Title: Aminoaldehyde dehydrogenase 2 (AMADH2), Solanum lycopersicum

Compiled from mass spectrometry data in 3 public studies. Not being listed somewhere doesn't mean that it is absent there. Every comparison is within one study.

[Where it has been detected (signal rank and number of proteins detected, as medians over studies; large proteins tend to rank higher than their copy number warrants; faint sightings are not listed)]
- stamen — no. 260 of 2100 (1 study)

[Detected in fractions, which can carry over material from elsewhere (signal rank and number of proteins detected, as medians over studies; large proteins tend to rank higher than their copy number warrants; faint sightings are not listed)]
- xylem sap — no. 150 of 810 (1 study)
- phloem exudate — no. 260 of 1900 (1 study)